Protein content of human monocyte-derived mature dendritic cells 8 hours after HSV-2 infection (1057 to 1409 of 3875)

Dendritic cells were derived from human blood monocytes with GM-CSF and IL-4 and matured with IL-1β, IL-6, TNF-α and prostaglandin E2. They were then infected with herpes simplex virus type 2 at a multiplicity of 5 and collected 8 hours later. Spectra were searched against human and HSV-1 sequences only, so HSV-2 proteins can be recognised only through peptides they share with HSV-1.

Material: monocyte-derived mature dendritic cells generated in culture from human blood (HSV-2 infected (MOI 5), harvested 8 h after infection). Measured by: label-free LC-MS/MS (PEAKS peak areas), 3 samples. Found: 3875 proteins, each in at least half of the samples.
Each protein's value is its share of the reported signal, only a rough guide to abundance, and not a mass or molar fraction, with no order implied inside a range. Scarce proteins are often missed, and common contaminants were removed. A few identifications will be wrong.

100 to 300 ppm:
ATP-binding cassette sub-family F member 3 (ABCF3); Costars family protein ABRACL (ABRACL); Acyl-coenzyme A thioesterase 13 (ACOT13); Cytosolic acyl coenzyme A thioester hydrolase (ACOT7); Beta-centractin (ACTR1B); Adhesion G protein-coupled receptor E5 (ADGRE5); Adenylosuccinate synthetase isozyme 2 (ADSS2); Aldehyde dehydrogenase family 16 member A1 (ALDH16A1); AMP deaminase 2 (AMPD2); Rabankyrin-5 (ANKFY1); Acidic leucine-rich nuclear phosphoprotein 32 family member E (ANP32E); AP-1 complex subunit gamma-1 (AP1G1); AP-2 complex subunit sigma (AP2S1); Apoptosis inhibitor 5 (API5); ADP-ribosylation factor 6 (ARF6).
Rho guanine nucleotide exchange factor 1 (ARHGEF1); Rho guanine nucleotide exchange factor 7 (ARHGEF7); ADP-ribosylation factor-like protein 8A (ARL8A); Activating signal cointegrator 1 complex subunit 3 (ASCC3); Transcription factor BTF3 homolog 4 (BTF3L4); Mitotic checkpoint protein BUB3 (BUB3); Caprin-1 (CAPRIN1); Carbonyl reductase [NADPH] 3 (CBR3); T-complex protein 1 subunit gamma (CCT3); CDKN2A-interacting protein (CDKN2AIP); Centrosomal protein of 170 kDa (CEP170); Cysteine and histidine-rich domain-containing protein 1 (CHORDC1); CDGSH iron-sulfur domain-containing protein 2 (CISD2); Clathrin light chain B (CLTB); Procollagen galactosyltransferase 1 (COLGALT1).
COP9 signalosome complex subunit 3 (COPS3); Copine-1 (CPNE1); Copine-3 (CPNE3); Crk-like protein (CRKL); Exportin-2 (CSE1L); Casein kinase II subunit alpha (CSNK2A1); Casein kinase II subunit beta (CSNK2B); Cysteine and glycine-rich protein 1 (CSRP1); C-terminal-binding protein 1 (CTBP1); Protein CutA (CUTA); CXXC motif containing zinc binding protein (CZIB); Putative hydrolase DDAH2 (DDAH2); Deoxyribose-phosphate aldolase (DERA); Dehydrogenase/reductase SDR family member 11 (DHRS11); DnaJ homolog subfamily A member 2 (DNAJA2).
DnaJ homolog subfamily C member 3 (DNAJC3); Aspartyl aminopeptidase (DNPEP); Dedicator of cytokinesis protein 2 (DOCK2); Docking protein 2 (DOK2); Dipeptidyl peptidase 2 (DPP7); Dystonin (DST); Dual specificity protein phosphatase 3 (DUSP3); Enoyl-CoA delta isomerase 1, mitochondrial (ECI1); 116 kDa U5 small nuclear ribonucleoprotein component (EFTUD2); Eukaryotic translation initiation factor 3 subunit G (EIF3G); Eukaryotic translation initiation factor 3 subunit H (EIF3H); Eukaryotic translation initiation factor 3 subunit K (EIF3K); Eukaryotic initiation factor 4A-II (EIF4A2); Eukaryotic translation initiation factor 4 gamma 2 (EIF4G2); Engulfment and cell motility protein 1 (ELMO1).
Engulfment and cell motility protein 2 (ELMO2); Emerin (EMD); Echinoderm microtubule-associated protein-like 2 (EML2); Alpha-endosulfine (ENSA); Epoxide hydrolase 1 (EPHX1); Endoplasmic reticulum-Golgi intermediate compartment protein 1 (ERGIC1); DUF3456 domain-containing protein (F8W031); Ubiquitin-like FUBI-ribosomal protein eS30 fusion protein (FAU); Squalene synthase (FDFT1); Fermitin family homolog 1 (FERMT1); Mitochondrial fission 1 protein (FIS1); Filamin-B (FLNB); Formin-like protein 1 (FMNL1); Ras GTPase-activating protein-binding protein 1 (G3BP1); Ras GTPase-activating protein-binding protein 2 (G3BP2).
Galactokinase (GALK1); Guanylate-binding protein 1 (GBP1); Envelope glycoprotein H (gH) from Human herpesvirus 1; Envelope glycoprotein I (gI) from Human herpesvirus 1; GTPase IMAP family member 4 (GIMAP4); Glutaredoxin-3 (GLRX3); Mannose-1-phosphate guanylyltransferase catalytic subunit beta (GMPPB); Guanine nucleotide-binding protein G(q) subunit alpha (GNAQ); Golgi reassembly-stacking protein 2 (GORASP2); Aspartate aminotransferase, cytoplasmic (GOT1); Glycerol-3-phosphate dehydrogenase [NAD(+)], cytoplasmic (GPD1); Transmembrane glycoprotein NMB (GPNMB); Glutathione peroxidase (GPX4); G-rich sequence factor 1 (GRSF1); Glutathione synthetase (GSS).
DnaJ homolog subfamily C member 14 (H0YHG0); Histone H1.0 (H1-0); Tyrosine-protein kinase (HCK); Heme-binding protein 2 (HEBP2); 3-hydroxyisobutyrate dehydrogenase, mitochondrial (HIBADH); HLA class II histocompatibility antigen, DM alpha chain (HLA-DMA); Hydroxymethylglutaryl-CoA lyase, mitochondrial (HMGCL); Heme oxygenase 1 (HMOX1); Heme oxygenase 2 (HMOX2); Hematological and neurological-expressed 1-like protein (HN1L); Heterogeneous nuclear ribonucleoprotein U-like protein 1 (HNRNPUL1); Hydroxysteroid dehydrogenase-like protein 2 (HSDL2); Voltage-gated hydrogen channel 1 (HVCN1); Isoleucine--tRNA ligase, mitochondrial (IARS2); E3 ubiquitin-protein ligase ICP0 (ICP0) from Human herpesvirus 1.
Transcriptional regulator ICP22 (ICP22) from Human herpesvirus 1; Isocitrate dehydrogenase [NAD] subunit beta, mitochondrial (IDH3B); Isopentenyl-diphosphate Delta-isomerase 1 (IDI1); Scaffold protein ILK (ILK); Inverted formin-2 (INF2); Ras GTPase-activating-like protein IQGAP2 (IQGAP2); Interferon regulatory factor 5 (IRF5); Interferon-stimulated gene 20 kDa protein (ISG20); Isochorismatase domain-containing protein 1 (ISOC1); Isochorismatase domain-containing protein 2 (ISOC2); Integrin alpha-5 (ITGA5); Inositol-tetrakisphosphate 1-kinase (ITPK1); Uncharacterized protein KIAA1671 (KIAA1671); Kinesin-like protein KIF13B (KIF13B); Kinesin-like protein KIF2A (KIF2A).
Kinesin light chain 1 (KLC1); Leucine--tRNA ligase, cytoplasmic (LARS1); Delta(14)-sterol reductase LBR (LBR); Mitochondrial proton/calcium exchanger protein (LETM1); LIM and senescent cell antigen-like-containing domain protein 1 (LIMS1); Lamin-B2 (LMNB2); Lipoma-preferred partner (LPP); Leucine-rich repeat-containing protein 47 (LRRC47); Tyrosine-protein kinase Lyn (LYN); Mucosa-associated lymphoid tissue lymphoma translocation protein 1 (MALT1); Mitofusin-2 (MFN2); Mannosyl-oligosaccharide glucosidase (MOGS); c-Myc-binding protein (MYCBP); Unconventional myosin-IXb (MYO9B); Glutamine-dependent NAD(+) synthetase (NADSYN1).
NADH dehydrogenase [ubiquinone] 1 beta subcomplex subunit 10 (NDUFB10); Peptide-N(4)-(N-acetyl-beta-glucosaminyl)asparagine amidase (NGLY1); Protein NipSnap homolog 1 (NIPSNAP1); Protein NipSnap homolog 2 (NIPSNAP2); Nucleoside diphosphate kinase A (NME1); Nuclear protein localization protein 4 homolog (NPLOC4); Nuclear receptor subfamily 4 group A member 3 (NR4A3); Nuclear receptor-binding protein (NRBP1); Sterol-4-alpha-carboxylate 3-dehydrogenase, decarboxylating (NSDHL); Cleavage and polyadenylation specificity factor subunit 5 (NUDT21); UDP-N-acetylglucosamine--peptide N-acetylglucosaminyltransferase 110 kDa subunit (OGT); Obg-like ATPase 1 (OLA1); Pre-B-cell leukemia transcription factor 2 (PBX2); Programmed cell death protein 10 (PDCD10); Programmed cell death protein 5 (PDCD5).
Phosducin-like protein 3 (PDCL3); PDZ and LIM domain protein 5 (PDLIM5); Prefoldin subunit 2 (PFDN2); Membrane-associated progesterone receptor component 1 (PGRMC1); D-3-phosphoglycerate dehydrogenase (PHGDH); Phosphatidylinositol 5-phosphate 4-kinase type-2 gamma (PIP4K2C); Phosphatidylinositol transfer protein alpha isoform (PITPNA); Urokinase plasminogen activator surface receptor (PLAUR); 1-phosphatidylinositol 4,5-bisphosphate phosphodiesterase gamma-2 (PLCG2); Pyridoxal phosphate homeostasis protein (PLPBP); Phosphomannomutase 2 (PMM2); Patatin-like phospholipase domain-containing protein 6 (PNPLA6); NADPH--cytochrome P450 reductase (POR); Inorganic pyrophosphatase 2, mitochondrial (PPA2); Peptidyl-prolyl cis-trans isomerase F, mitochondrial (PPIF).
Protein phosphatase 1A (PPM1A); Protein phosphatase inhibitor 2 (PPP1R2); Peroxiredoxin-4 (PRDX4); Pre-mRNA-processing-splicing factor 8 (PRPF8); Proteasome subunit beta type-7 (PSMB7); 26S proteasome regulatory subunit 6B (PSMC4); 26S proteasome non-ATPase regulatory subunit 14 (PSMD14); 26S proteasome non-ATPase regulatory subunit 8 (PSMD8); Polypyrimidine tract-binding protein 3 (PTBP3); Glycogen phosphorylase, brain form (PYGB); Glycogen phosphorylase, liver form (PYGL); Partner of Y14 and mago (PYM1); Ras-related protein Rab-4B (RAB4B); Rab GTPase-activating protein 1 (RABGAP1); Ras-related protein Ral-B (RALB).
Protein RCC2 (RCC2); CapZ-interacting protein (RCSD1); Retinol dehydrogenase 11 (RDH11); ATP-dependent DNA helicase Q1 (RECQL); RELA protein (RELA); Rho-related GTP-binding protein RhoC (RHOC); Protein XRP2 (RP2); RNA polymerase II-associated protein 3 (RPAP3); 40S ribosomal protein S15 (RPS15); 40S ribosomal protein S21 (RPS21); Ribosomal protein S6 kinase alpha-3 (RPS6KA3); RNA transcription, translation and transport factor protein (RTRAF); RuvB-like 1 (RUVBL1); Phosphatidylinositol-3-phosphatase SAC1 (SACM1L); Retinoid-inducible serine carboxypeptidase (SCPEP1).
Succinate dehydrogenase [ubiquinone] iron-sulfur subunit, mitochondrial (SDHB); Signal peptidase complex catalytic subunit SEC11 (SEC11A); Protein transport protein Sec23A (SEC23A); Protein transport protein Sec24C (SEC24C); Semaphorin-7A (SEMA7A); Serpin B8 (SERPINB8); Splicing factor 1 (SF1); Splicing factor 3A subunit 1 (SF3A1); Splicing factor 3A subunit 3 (SF3A3); Splicing factor 3B subunit 3 (SF3B3); Small glutamine-rich tetratricopeptide repeat-containing protein alpha (SGTA); SH3 domain-containing kinase-binding protein 1 (SH3KBP1); Serine hydroxymethyltransferase, mitochondrial (SHMT2); Choline transporter-like protein 1 (SLC44A1); Small acidic protein (SMAP).
NHP2-like protein 1 (SNU13); Sorting nexin-1 (SNX1); Kunitz-type protease inhibitor 1 (SPINT1); Serine palmitoyltransferase 1 (SPTLC1); Signal recognition particle subunit SRP72 (SRP72); Serrate RNA effector molecule homolog (SRRT); Signal transducer and activator of transcription 1-alpha/beta (STAT1); Signal transducer and activator of transcription 6 (STAT6); Serine/threonine-protein kinase 10 (STK10); Dolichyl-diphosphooligosaccharide--protein glycosyltransferase subunit STT3A (STT3A); Succinate--CoA ligase [ADP-forming] subunit beta, mitochondrial (SUCLA2); Succinate--CoA ligase [GDP-forming] subunit beta, mitochondrial (SUCLG2); Nesprin-1 (SYNE1); Protein TAMALIN (TAMALIN); Threonine--tRNA ligase 1, cytoplasmic (TARS1).
V-type proton ATPase 116 kDa subunit a 3 (TCIRG1); Testin (TES); Thyroid hormone receptor-associated protein 3 (THRAP3); Mitochondrial import inner membrane translocase subunit Tim13 (TIMM13); Triokinase/FMN cyclase (TKFC); Calcium load-activated calcium channel (TMCO1); Voltage-gated monoatomic cation channel TMEM109 (TMEM109); Transmembrane protein 205 (TMEM205); Toll-interacting protein (TOLLIP); Mitochondrial import receptor subunit TOM34 (TOMM34); Tumor necrosis factor receptor type 1-associated DEATH domain protein (TRADD); TRAF-type zinc finger domain-containing protein 1 (TRAFD1); E3 ubiquitin/ISG15 ligase TRIM25 (TRIM25); tRNA (adenine(58)-N(1))-methyltransferase non-catalytic subunit TRM6 (TRMT6); Tubulin--tyrosine ligase-like protein 12 (TTLL12).
Splicing factor U2AF 35 kDa subunit (U2AF1); SUMO-activating enzyme subunit 2 (UBA2); Ubiquitin-like modifier-activating enzyme 6 (UBA6); Ubiquitin-conjugating enzyme E2 D1 (UBE2D1); SUMO-conjugating enzyme (UBE2I); Ubiquitin-conjugating enzyme E2 K (UBE2K); Ubiquitin-conjugating enzyme E2 Z (UBE2Z); E3 ubiquitin-protein ligase UBR4 (UBR4); ICP47 protein (US12) from Human herpesvirus 1; Vesicle-associated membrane protein 3 (VAMP3); Guanine nucleotide exchange factor VAV2 (VAV2); Chromosome 6 open reading frame 55 isoform CRA_b (VTA1); WD repeat- and FYVE domain-containing protein 4 (WDFY4); CAAX prenyl protease 1 homolog (ZMPSTE24); E3 ubiquitin-protein ligase ZNF598 (ZNF598).

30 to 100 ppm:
ATP-binding cassette sub-family E member 1 (ABCE1); Putative protein-lysine deacylase ABHD14B (ABHD14B); Peroxisomal acyl-coenzyme A oxidase 1 (ACOX1); Actin-like protein 6A (ACTL6A); S-adenosylhomocysteine hydrolase-like protein 1 (AHCYL1); Aldehyde dehydrogenase family 3 member A2 (ALDH3A2); Rho GTPase-activating protein 17 (ARHGAP17); Arf-GAP with SH3 domain ANK repeat and PH domain-containing protein 1 (ASAP1); Sarcoplasmic/endoplasmic reticulum calcium ATPase 1 (ATP2A1); TATA-binding protein-associated factor 172 (BTAF1); Chromosome 17 open reading frame 49 (C17orf49); C-C chemokine receptor type 7 (CCR7); Charged multivesicular body protein 5 (CHMP5); Probable cytosolic iron-sulfur protein assembly protein CIAO1 (CIAO1); CKLF-like MARVEL transmembrane domain-containing protein 6 (CMTM6); COP9 signalosome complex subunit 4 (COPS4); Sterol 26-hydroxylase, mitochondrial (CYP27A1); DCN1-like protein 1 (DCUN1D1); Protein DDI1 homolog 2 (DDI2); DnaJ homolog subfamily C member 13 (DNAJC13); Dedicator of cytokinesis protein 8 (DOCK8); Desmoplakin (DSP); Dynein light chain Tctex-type 1 (DYNLT1); Translation initiation factor eIF2B subunit alpha (EIF2B1); Glutamate--cysteine ligase catalytic subunit (GCLC); Glycerol kinase (GK); Alpha-galactosidase A (GLA); Guanine nucleotide-binding protein G(s) subunit alpha isoforms short (GNAS).
Glucosamine-6-phosphate deaminase 1 (GNPDA1); Glycerol-3-phosphate dehydrogenase 1-like protein (GPD1L); G-protein coupled receptor 183 (GPR183); COP9 signalosome complex subunit 1 (GPS1); Eukaryotic peptide chain release factor GTP-binding subunit ERF3B (GSPT2); Histone H1.10 (H1-10); HBS1-like protein (HBS1L); Histone deacetylase 2 (HDAC2); High density lipoprotein binding protein (Vigilin) isoform CRA_a (HDLBP); Adenosine 5'-monophosphoramidase HINT2 (HINT2); Histamine N-methyltransferase (HNMT); Immediate early response 3-interacting protein 1 (IER3IP1); U6 snRNA-associated Sm-like protein LSm2 (LSM2); U6 snRNA-associated Sm-like protein LSm6 (LSM6); Dolichyl-diphosphooligosaccharide--protein glycosyltransferase subunit MAGT1 (MAGT1); Microtubule-associated protein 1S (MAP1S); Myeloid-associated differentiation marker (MYADM); Myoferlin (MYOF); Putative neutrophil cytosol factor 1C (NCF1C); NADH-ubiquinone oxidoreductase 75 kDa subunit, mitochondrial (NDUFS1); NADH dehydrogenase [ubiquinone] flavoprotein 1, mitochondrial (NDUFV1); Glycylpeptide N-tetradecanoyltransferase 1 (NMT1); tRNA N6-adenosine threonylcarbamoyltransferase (OSGEP); Phosphofurin acidic cluster sorting protein 1 (PACS1); Gamma-parvin (PARVG); PEST proteolytic signal-containing nuclear protein (PCNP); 28 kDa heat- and acid-stable phosphoprotein (PDAP1); Programmed cell death protein 6 (PDCD6).
Phosphoribosylformylglycinamidine synthase (PFAS); Prefoldin subunit 4 (PFDN4); 1-phosphatidylinositol 4,5-bisphosphate phosphodiesterase beta-2 (PLCB2); Phosphopantothenate--cysteine ligase (PPCS); Protein phosphatase 1 regulatory subunit 12A (PPP1R12A); cAMP-dependent protein kinase type II-alpha regulatory subunit (PRKAR2A); Protein PRRC1 (PRRC1); 26S proteasome non-ATPase regulatory subunit 10 (PSMD10); Paraspeckle component 1 (PSPC1); Prostaglandin E synthase 2 (PTGES2); Ras-related protein Rab-31 (RAB31); Ras-related protein Rab-32 (RAB32); Ras-related protein Rab-7b (RAB7B); Rho-related GTP-binding protein RhoF (RHOF); Large ribosomal subunit protein uL14 (RPL23); Large ribosomal subunit protein eL43 (RPL37A); Lysosome membrane protein 2 (SCARB2); Stromal cell-derived factor 2-like protein 1 (SDF2L1); Serpin B10 (SERPINB10); Superkiller complex protein 8 (SKIC8); Spermine synthase (SMS); U2 small nuclear ribonucleoprotein A' (SNRPA1); Sorting nexin-9 (SNX9); Signal recognition particle subunit SRP68 (SRP68); Serine/arginine repetitive matrix protein 2 (SRRM2); Signal transducer and activator of transcription 3 (STAT3); Serine/threonine-protein kinase 24 (STK24); Transmembrane emp24 domain-containing protein 5 (TMED5).
Tumor necrosis factor alpha-induced protein 8 (TNFAIP8); Mitochondrial import receptor subunit TOM70 (TOMM70); Transformer-2 protein homolog alpha (TRA2A); Heat shock protein 75 kDa, mitochondrial (TRAP1); Triplex capsid protein 2 (TRX2) from Human herpesvirus 1; Elongation factor Ts, mitochondrial (TSFM); NEDD8-conjugating enzyme Ubc12 (UBE2M); Ubiquitin-conjugating enzyme E2 variant 2 (UBE2V2); Ubiquitin recognition factor in ER-associated degradation protein 1 (UFD1); Regulator of nonsense transcripts 1 (UPF1); Serine/threonine-protein kinase US3 (US3) from Human herpesvirus 1; U4/U6.U5 tri-snRNP-associated protein 2 (USP39); Ubiquitin carboxyl-terminal hydrolase 9X (USP9X); Protein VAC14 homolog (VAC14).